EOG090X08T4 (COP9 signalosome complex subunit 6) in Daphnia magna

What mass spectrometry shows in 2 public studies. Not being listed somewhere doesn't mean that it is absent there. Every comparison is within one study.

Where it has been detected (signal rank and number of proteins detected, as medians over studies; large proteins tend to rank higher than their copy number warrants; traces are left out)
- gut: rank 2200 of 5000 (1 study)
- whole organism: rank 1600 of 2300 (1 study)
- whole body: rank 3000 of 4400 (1 study)